== A0A287H5I6 (AAA domain-containing protein), Hordeum vulgare ==

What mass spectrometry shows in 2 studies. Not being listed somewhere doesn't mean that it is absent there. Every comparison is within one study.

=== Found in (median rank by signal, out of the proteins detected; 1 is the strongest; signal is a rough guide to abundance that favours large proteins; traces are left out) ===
- root [rank 350 of 1900 (1 study)]
- shoot [rank 440 of 1800 (1 study)]
- root tip [rank 850 of 3900 (1 study)]

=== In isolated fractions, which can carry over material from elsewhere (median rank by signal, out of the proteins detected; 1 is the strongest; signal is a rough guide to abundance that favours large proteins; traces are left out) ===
- root tip, chromosome-depleted fraction [rank 680 of 4200 (1 study)]
- root tip, chromosomes [rank 970 of 3400 (1 study)]